# Small-molecule profile of the adult male mouse hippocampus at ZT5 with conventional gut microbiota

Whole hippocampi were taken from adult male mice with a normal gut microbiota. They were collected at Zeitgeber time 5, five hours after lights-on and during the animals' rest phase. Polar metabolites were extracted in methanol and water and profiled by untargeted liquid chromatography–mass spectrometry. These animals are the conventional controls in a study of how the gut microbiota shapes daily rhythms of brain metabolism and the stress response.

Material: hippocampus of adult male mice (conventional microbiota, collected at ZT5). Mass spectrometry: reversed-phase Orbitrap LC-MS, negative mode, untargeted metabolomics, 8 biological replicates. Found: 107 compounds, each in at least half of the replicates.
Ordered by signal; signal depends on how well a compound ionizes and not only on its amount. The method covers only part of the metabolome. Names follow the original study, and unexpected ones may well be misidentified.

rank	metabolite
1	Creatine
2	Choline
3	Phosphocholine
4	Nicotinamide
5	Hypoxanthine
6	Carnitine
7	Gamma-aminobutyric acid
8	Inosine
9	Taurine
10	N-Acetylaspartic acid
11	Glutamic acid
12	Adenosine
13	CAR 2:0
14	Proline
15	Betaine
16	Glutamine
17	Guanosine
18	Hexose
19	Aspartic acid
20	Histidine
21	Adenine
22	Phenylalanine
23	Isocitric acid
24	Uridine
25	Methionine
26	Pyroglutamic acid
27	Leucine
28	Carnosine
29	Tyrosine
30	Pentose
31	Guanine
32	Glutathione disulfide
33	Alanine
34	Imidazole
35	Cytidine
36	Isoleucine
37	Malic acid
38	4-Guanidinobutyric acid
39	Pantothenic acid
40	N-Acetylglutamine
41	Xanthine
42	4-Hydroxybenzaldehyde
43	AMP
44	Lysine
45	Serine
46	Ribulose 5-phosphate
47	1-Methyladenosine
48	Dihydroxyacetone phosphate
49	Phosphoethanolamine
50	Arginine
51	Indole-3-carboxaldehyde
52	N-Acetylarginine
53	Threonic acid
54	Threonine
55	Trigonelline
56	cis-Aconitic acid
57	N-Acetylglucosamine
58	Glycine
59	Benzaldehyde
60	Glutathione
61	Citrulline
62	Spermine
63	Pyridoxal
64	IMP
65	CAR 3:0
66	N-Acetylneuraminic acid
67	Anserine
68	Guanidoacetic acid
69	3-Methylhistidine
70	Uracil
71	Urocanic acid
72	CAR 5:0
73	GMP
74	Cytosine
75	Pipecolic acid
76	Methionine sulfoxide
77	Putrescine
78	Creatinine
79	Asparagine
80	CDP-choline
81	CDP-ethanolamine
82	Fumaric acid
83	N-Acetylglutamic acid
84	Serine phosphate
85	Acetylcholine
86	N-Acetylornithine
87	Mucic acid
88	CAR 4:0
89	Ethylmalonic acid or Glutaric acid
90	Ornithine
91	N-Acetylglycine
92	CMP
93	Homoarginine
94	Tryptophan
95	7-Methylguanine
96	Galactonic acid or Gluconic acid
97	UMP
98	Dulcitol or Mannitol or Sorbitol
99	Cystine
100	Phosphoenolpyruvic acid
101	N-Acetylmethionine
102	N-Acetyllysine
103	N-Acetylalanine
104	Acetylhistidine
105	Valine or 5-Aminovaleric acid
106	2-Oxoglutaric acid
107	Cysteine

Creatine, choline and phosphocholine lead the list, reflecting the brain's creatine energy buffer and its membrane phospholipid turnover. Neuronal and neurotransmitter-related metabolites are prominent, including GABA, N-acetylaspartate (a neuron marker), taurine and glutamate. Signal intensity also depends on how readily each compound ionizes, so rank order between different metabolites does not give their relative concentrations.